== Canis lupus E2R5E9 5-hydroxyisourate hydrolase ==

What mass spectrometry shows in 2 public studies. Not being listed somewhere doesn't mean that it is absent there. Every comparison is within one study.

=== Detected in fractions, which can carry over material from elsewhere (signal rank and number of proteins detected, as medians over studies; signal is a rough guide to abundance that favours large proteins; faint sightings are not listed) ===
cerebrospinal fluid, SEC fraction 5 — rank 330 of 1200 (1 study)

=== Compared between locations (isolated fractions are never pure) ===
SEC fraction 3 vs SEC fraction 5 — pooled cerebrospinal fluid from dogs — quantified only in SEC fraction 5 (n=3)
duodenum vs stomach — gastrointestinal mucus from dogs — quantified only in Stomach (n=2)